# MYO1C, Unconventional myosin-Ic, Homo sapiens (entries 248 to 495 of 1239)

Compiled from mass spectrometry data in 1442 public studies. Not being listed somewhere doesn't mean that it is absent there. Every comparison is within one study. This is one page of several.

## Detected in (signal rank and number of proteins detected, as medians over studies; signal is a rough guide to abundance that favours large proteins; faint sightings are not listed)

• MDA-MB-231 cells [rank 450 of 4100 (38 studies, middle half 330 to 620)]
• gastric cancer cell lines [rank 600 of 7500 (1 study)]
• lung tumor [rank 480 of 4700 (5 studies, 340 to 810)]
• ERα-CALUX cells [rank 480 of 4700 (1 study)]
• low-grade serous ovarian carcinoma cell lines [rank 520 of 5500 (1 study)]
• pancreatic cancer cells [rank 560 of 6300 (3 studies, 130 to 780)]
• anterior lens capsule [rank 520 of 5500 (1 study)]
• esophagus [rank 370 of 2800 (6 studies, 110 to 1300)]
• trophectoderm stem cells [rank 390 of 3000 (1 study)]
• PNT1A cells [rank 520 of 5300 (1 study)]
• mature scar [rank 270 of 1400 (1 study)]
• 3D intestinal model [rank 240 of 1100 (1 study)]
• melanoma [rank 620 of 7300 (3 studies, 190 to 820)]
• cancer cell lines [rank 600 of 6900 (2 studies, 560 to 640)]
• RPE1 cells [rank 450 of 3800 (4 studies, 430 to 730)]
• adrenal gland [rank 580 of 6300 (3 studies, 550 to 610)]
• U-87 MG cells [rank 530 of 5200 (4 studies, 260 to 570)]
• head and neck squamous cell carcinoma tumor [rank 720 of 9200 (1 study)]
• amnion [rank 350 of 2100 (1 study)]
• meningioma [rank 300 of 1600 (2 studies, 140 to 470)]
• COR-L24 cells [rank 700 of 8500 (1 study)]
• RT-112 cells [rank 380 of 2600 (1 study)]
• RPTEC/TERT1 cells [rank 440 of 3300 (2 studies, 370 to 500)]
• MDA-MB-468 cells [rank 570 of 5600 (5 studies, 230 to 1300)]
• SCaBER cells [rank 560 of 5400 (1 study)]
• OKF6/TERT1 cells [rank 490 of 4100 (1 study)]
• vestibular schwannoma [rank 180 of 530 (1 study)]
• SK-N-SH cells (Homo sapiens with Severe acute respiratory syndrome coronavirus 2) [rank 520 of 4600 (1 study)]
• LN-229 cells [rank 410 of 2900 (1 study)]
• bone marrow mesenchymal progenitor cells [rank 450 of 3500 (1 study)]
• NIH:OVCAR-3 cells [rank 540 of 4900 (1 study)]
• SW480 and SW620 cells [rank 460 of 3700 (1 study)]
• HPNE cells [rank 540 of 4900 (1 study)]
• JHOC-5 cells [rank 640 of 6900 (2 studies, 580 to 710)]
• IGROV1 cells [rank 560 of 5200 (1 study)]
• VCaP cells [rank 620 of 6300 (2 studies, 430 to 800)]
• skin [rank 390 of 2400 (14 studies, middle half 250 to 460)]
• NCI-H2030 cells [rank 590 of 5600 (2 studies, 560 to 620)]
• olfactory neuroepithelial cells [rank 420 of 2900 (1 study)]
• midbrain organoids [rank 620 of 6300 (1 study)]
• MelJuSo cells [rank 560 of 5000 (2 studies, 320 to 800)]
• endometrial stromal cells [rank 280 of 1300 (1 study)]
• skin organoid epidermis [rank 670 of 7100 (1 study)]
• Panc 10.05 cells [rank 590 of 5500 (1 study)]
• ileum [rank 480 of 3500 (1 study)]
• spleen [rank 460 of 3200 (1 study)]
• OECM-1 cells [rank 660 of 6700 (1 study)]
• pancreatic tumor epithelium [rank 460 of 3200 (1 study)]
• KGN cells [rank 520 of 4100 (3 studies, 220 to 690)]
• NCI-H1975 cells [rank 610 of 5500 (2 studies, 430 to 790)]
• LX-2 cells [rank 700 of 7300 (2 studies, 310 to 1100)]
• left atrium [rank 600 of 5300 (1 study)]
• RCC4 cells [rank 660 of 6300 (1 study)]
• heart left ventricle [rank 460 of 3100 (5 studies, 240 to 900)]
• tumor pericytes [rank 620 of 5600 (1 study)]
• exocrine pancreas [rank 630 of 5800 (2 studies, 560 to 710)]
• OMM2.3 cells [rank 480 of 3300 (1 study)]
• NCH82 cells [rank 430 of 2600 (1 study)]
• PC-3 cells [rank 640 of 5800 (10 studies, middle half 580 to 1200)]
• triple-negative breast cancer cells [rank 400 of 2300 (1 study)]
• muscle-tendon tissue [rank 460 of 3000 (1 study)]
• MFM223 and MDA-MB-231 cells [rank 700 of 6900 (1 study)]
• peripheral nerve [rank 180 of 450 (1 study)]
• PSN1 cells [rank 800 of 8900 (1 study)]
• cholangiocytes [rank 730 of 7500 (1 study)]
• SF188 cells [rank 450 of 2800 (1 study)]
• skin tumor [rank 690 of 6500 (1 study)]
• colon goblet cells [rank 700 of 6800 (1 study)]
• prostate cancer cells [rank 720 of 7100 (3 studies, 270 to 1100)]
• intervertebral disc (Homo sapiens with Mycobacterium tuberculosis) [rank 320 of 1400 (1 study)]
• NCI-H1650 cells [rank 500 of 3300 (1 study)]
• decidua [rank 370 of 1900 (1 study)]
• Calu-3 cells [rank 740 of 7400 (2 studies, 460 to 1000)]
• cultured adipocytes [rank 670 of 6000 (1 study)]
• kidney [rank 490 of 3200 (7 studies, 180 to 1100)]
• metastatic pancreatic ductal adenocarcinoma tumor [rank 720 of 7000 (1 study)]
• epithelium overlying fibroblastic foci [rank 440 of 2500 (1 study)]
• ovary [rank 520 of 3600 (2 studies, 480 to 560)]
• Huh1 cells [rank 670 of 5900 (2 studies, 370 to 970)]
• HCT116 cells [rank 620 of 5100 (34 studies, middle half 480 to 870)]
• trophoblast stem cells [rank 630 of 5200 (2 studies, 300 to 970)]
• right atrial appendage [rank 550 of 3900 (1 study)]
• HPAF-II cells [rank 460 of 2700 (3 studies, 340 to 630)]
• Burkitt lymphoma tumor [rank 620 of 4900 (1 study)]
• colorectal adenoma [rank 640 of 5200 (2 studies, 580 to 700)]
• HBEC3-KT cells [rank 600 of 4600 (1 study)]
• H226 cells [rank 500 of 3100 (1 study)]
• LM3 cells [rank 650 of 5300 (1 study)]
• bronchial epithelial cells [rank 540 of 3600 (2 studies, 510 to 570)]
• Panc-1 cells [rank 660 of 5300 (9 studies, middle half 460 to 900)]
• CHLA-266 cells [rank 470 of 2700 (1 study)]
• JJN-3 cells [rank 830 of 8400 (1 study)]
• intracranial artery [rank 190 of 420 (1 study)]
• WM-266-4 cells [rank 450 of 2500 (1 study)]
• ovarian tumor [rank 780 of 7300 (3 studies, 590 to 1800)]
• SW48 cells [rank 530 of 3400 (1 study)]
• choroid plexus organoids [rank 720 of 6300 (1 study)]
• BEAS-2B cells [rank 650 of 5100 (2 studies, 590 to 720)]
• sonicate fluid [rank 480 of 2700 (1 study)]
• EA.hy926 cells [rank 810 of 7900 (2 studies, 680 to 940)]
• Caco-2 cells (Homo sapiens with Severe acute respiratory syndrome coronavirus 2) [rank 650 of 5100 (4 studies, 560 to 650)]
• Ewing sarcoma xenograft tumors (Homo sapiens with Mus musculus) [rank 680 of 5600 (1 study)]
• 451Lu cells [rank 580 of 4000 (1 study)]
• keratinocytes [rank 590 of 4100 (6 studies, 73 to 1900)]
• cardiac microtissue [rank 530 of 3300 (1 study)]
• iPSC-derived astrocytes (Homo sapiens with JC polyomavirus) [rank 800 of 7600 (1 study)]
• MCF10A cells [rank 540 of 3400 (11 studies, middle half 530 to 670)]
• intrahepatic cholangiocarcinoma cell lines [rank 480 of 2700 (1 study)]
• HK-2 cells (Homo sapiens with Severe acute respiratory syndrome coronavirus 2) [rank 620 of 4300 (1 study)]
• meninges [rank 490 of 2800 (2 studies, 260 to 730)]
• epidermal keratinocytes [rank 510 of 2900 (3 studies, 430 to 740)]
• DAOY cells [rank 720 of 5900 (2 studies, 370 to 1100)]
• coronary artery [rank 280 of 880 (1 study)]
• pancreatic stellate cells [rank 480 of 2600 (2 studies, 380 to 590)]
• A673 cells [rank 730 of 5900 (2 studies, 560 to 900)]
• cardiac fibroblasts [rank 540 of 3200 (2 studies, 340 to 730)]
• intestinal organoid monolayers (Homo sapiens with microbial community) [rank 760 of 6300 (1 study)]
• iPSC-derived cardiac cells [rank 790 of 6800 (1 study)]
• left ventricle [rank 680 of 5000 (5 studies, 360 to 930)]
• UMRC-2 cells [rank 470 of 2400 (1 study)]
• iPSC-derived myoblasts [rank 740 of 5700 (1 study)]
• Caki-2 cells [rank 560 of 3300 (1 study)]
• HMEC-1 cells [rank 570 of 3300 (1 study)]
• pericytes (Homo sapiens with Human immunodeficiency virus 1 with Severe acute respiratory syndrome coronavirus 2) [rank 800 of 6500 (1 study)]
• breast lobules [rank 300 of 900 (1 study)]
• oral squamous cell carcinoma [rank 670 of 4600 (1 study)]
• MIA PaCa-2 cells [rank 710 of 5100 (13 studies, middle half 420 to 820)]
• H441 cells [rank 880 of 7600 (3 studies, 650 to 910)]
• HCA2 fibroblasts [rank 450 of 2000 (1 study)]
• A549-ACE2 cells [rank 760 of 5700 (3 studies, 570 to 980)]
• A549-ACE2 cells (Homo sapiens with Severe acute respiratory syndrome coronavirus 2) [rank 760 of 5700 (3 studies, 470 to 960)]
• SK-MEL-2 cells [rank 820 of 6600 (1 study)]
• LNCaP cells [rank 720 of 5000 (8 studies, middle half 490 to 1000)]
• testicular peritubular cells [rank 520 of 2600 (2 studies, 490 to 540)]
• OVSAHO cells [rank 720 of 5000 (1 study)]
• H1299 cells [rank 880 of 7300 (3 studies, 290 to 1100)]
• OV81.2 cells [rank 880 of 7200 (1 study)]
• HepAD38 cells [rank 690 of 4400 (1 study)]
• SKOV3-IP1 cells [rank 830 of 6300 (1 study)]
• skull [rank 680 of 4200 (2 studies, 390 to 970)]
• transplanted colon organoids [rank 720 of 4700 (1 study)]
• N/TERT keratinocytes [rank 720 of 4700 (1 study)]
• 22Rv1 cells [rank 760 of 5100 (8 studies, middle half 570 to 1500)]
• iPSC-derived astrocytes [rank 870 of 6800 (4 studies, 300 to 1600)]
• anus [rank 540 of 2600 (1 study)]
• EGI-1 cells [rank 810 of 5800 (1 study)]
• intervertebral disc [rank 400 of 1400 (1 study)]
• MCF7 and T47D cells [rank 920 of 7400 (1 study)]
• LM2 cells [rank 920 of 7400 (1 study)]
• NCI-H929 cells [rank 990 of 8500 (1 study)]
• alveolar type 2 epithelial cells [rank 550 of 2600 (1 study)]
• jejunal enteroids [rank 880 of 6700 (1 study)]
• Caki-1 cells [rank 570 of 2800 (2 studies, 480 to 660)]
• MD55A3 cells [rank 950 of 7700 (1 study)]
• arterial media [rank 280 of 670 (1 study)]
• DLD-1 cells [rank 670 of 3800 (9 studies, middle half 400 to 720)]
• pericytes (Homo sapiens with Severe acute respiratory syndrome coronavirus 2) [rank 870 of 6500 (1 study)]
• breast cell lines [rank 530 of 2300 (1 study)]
• prostate [rank 550 of 2500 (4 studies, 300 to 730)]
• BT12 cells [rank 530 of 2400 (1 study)]
• T47D cells [rank 710 of 4300 (8 studies, middle half 600 to 870)]
• limbal epithelial stem cells [rank 700 of 4100 (1 study)]
• A549-ACE2 cells (Homo sapiens with Severe acute respiratory syndrome-related coronavirus) [rank 830 of 5700 (1 study)]
• menstrual blood-derived mesenchymal stem cells [rank 400 of 1300 (1 study)]
• A375 cells [rank 850 of 5800 (15 studies, middle half 640 to 1100)]
• epithelial cells [rank 600 of 2900 (1 study)]
• K029A cells [rank 910 of 6600 (1 study)]
• NCI-H23 cells [rank 820 of 5400 (2 studies, 660 to 990)]
• aortic smooth muscle cells [rank 810 of 5300 (1 study)]
• thyroid [rank 500 of 1900 (3 studies, 260 to 690)]
• colorectal tumor [rank 710 of 4000 (5 studies, 280 to 1000)]
• AC16 cells [rank 900 of 6500 (2 studies, 560 to 1300)]
• cartilage [rank 280 of 620 (1 study)]
• retinal pigment epithelium [rank 960 of 7100 (1 study)]
• LS1034 cells [rank 1000 of 7900 (1 study)]
• 3D intestinal model (Homo sapiens with Entamoeba histolytica) [rank 400 of 1200 (1 study)]
• SNU-387 cells [rank 910 of 6300 (2 studies, 730 to 1100)]
• OE33 cells [rank 780 of 4600 (2 studies, 740 to 810)]
• KM12 cells [rank 860 of 5500 (2 studies, 770 to 950)]
• proximal colon [rank 460 of 1600 (1 study)]
• cytotrophoblast progenitor cells [rank 630 of 2900 (1 study)]
• RH36 cells [rank 770 of 4300 (1 study)]
• MCF-7 cells [rank 780 of 4400 (34 studies, middle half 600 to 1100)]
• left ventricle myocardium [rank 610 of 2700 (3 studies, 470 to 1800)]
• SQ20B cells [rank 670 of 3200 (1 study)]
• HCC827 cells [rank 790 of 4500 (2 studies, 460 to 1100)]
• AGS cells [rank 860 of 5300 (3 studies, 810 to 1100)]
• urothelial tumoroids [rank 740 of 3800 (1 study)]
• A431 cells [rank 1100 of 7900 (3 studies, 460 to 1400)]
• BT-474 cells [rank 910 of 5800 (4 studies, 180 to 1100)]
• distal colon [rank 470 of 1600 (1 study)]
• SD-1 cells [rank 900 of 5700 (1 study)]
• honeycomb cyst airway [rank 710 of 3500 (1 study)]
• breast tumor [rank 730 of 3700 (8 studies, middle half 560 to 820)]
• SUIT-2.028 cells [rank 510 of 1700 (1 study)]
• JSQ-3 cells [rank 700 of 3300 (1 study)]
• KM12L4a cells [rank 920 of 5600 (1 study)]
• OMM2.5 cells [rank 710 of 3400 (1 study)]
• 3D bone model [rank 720 of 3300 (1 study)]
• OV231 cells [rank 1100 of 7200 (1 study)]
• SiHa cells [rank 470 of 1400 (1 study)]
• RKO cells [rank 930 of 5600 (8 studies, middle half 840 to 1100)]
• high-grade glioma [rank 840 of 4600 (1 study)]
• OCI-Ly1 cells [rank 1100 of 7900 (1 study)]
• 92-1 cells [rank 680 of 2900 (1 study)]
• patient-derived tumoroids [rank 1000 of 6600 (1 study)]
• HaCaT cells [rank 630 of 2500 (9 studies, middle half 430 to 820)]
• hepatocyte spheroids [rank 710 of 3200 (3 studies, 630 to 1000)]
• oral squamous cell carcinoma tissue [rank 520 of 1700 (1 study)]
• HFE cells [rank 520 of 1700 (1 study)]
• Caco-2 cells [rank 890 of 4900 (6 studies, 540 to 1500)]
• A375R cells [rank 950 of 5600 (1 study)]
• Patu-T cells [rank 670 of 2800 (1 study)]
• SK-MEL-147 cells [rank 1100 of 8000 (1 study)]
• SK-BR-3 cells [rank 960 of 5600 (3 studies, 68 to 1600)]
• pancreatic ductal adenocarcinoma xenograft (Homo sapiens with Mus musculus) [rank 680 of 2800 (1 study)]
• D283 Med cells [rank 1300 of 9600 (1 study)]
• medulla-derived Silk-Ovarioids [rank 310 of 580 (1 study)]
• myocardium [rank 690 of 2800 (1 study)]
• seminal vesicle [rank 550 of 1800 (1 study)]
• SiHa cells (Homo sapiens with Human papillomavirus type 16) [rank 810 of 3900 (1 study)]
• NUGC cells [rank 620 of 2200 (1 study)]
• aortic valve [rank 810 of 3800 (1 study)]
• RMG-1 cells [rank 660 of 2500 (1 study)]
• MNT-1 cells [rank 1000 of 5800 (2 studies, 870 to 1100)]
• esophageal epithelium [rank 660 of 2500 (1 study)]
• terminal ileum [rank 510 of 1500 (1 study)]
• liver [rank 900 of 4700 (21 studies, middle half 630 to 1200)]
• interventricular septum [rank 970 of 5400 (1 study)]
• pancreatic islets [rank 900 of 4700 (3 studies, 440 to 1000)]
• 786-O cells [rank 580 of 1900 (2 studies, 400 to 760)]
• Huh7 cells [rank 1100 of 7200 (11 studies, middle half 880 to 1300)]
• Huh7 cells (Homo sapiens with SARS coronavirus) [rank 1100 of 6500 (1 study)]
• liver metastasis [rank 1100 of 7000 (1 study)]
• epidermis of skin equivalent [rank 820 of 3700 (1 study)]
• LS174T cells [rank 940 of 4700 (2 studies, 700 to 1200)]
• OVCAR-3 cells [rank 1300 of 8700 (2 studies, 1200 to 1300)]
• thrombus [rank 660 of 2300 (1 study)]
• epidermis [rank 630 of 2100 (4 studies, 240 to 960)]
• carotid artery [rank 650 of 2200 (1 study)]
• prostate cancer organoids [rank 1200 of 7100 (1 study)]
• ascending colon [rank 660 of 2300 (1 study)]
• gingiva [rank 530 of 1400 (1 study)]
• BxPC-3 cells [rank 810 of 3300 (3 studies, 800 to 870)]
• embryoid bodies [rank 1200 of 7200 (1 study)]
• primary hepatocytes [rank 990 of 4900 (3 studies, 480 to 1900)]
• pancreatic duct-like organoids [rank 1000 of 5200 (2 studies, 860 to 1200)]
• ES-2 cells [rank 980 of 4800 (1 study)]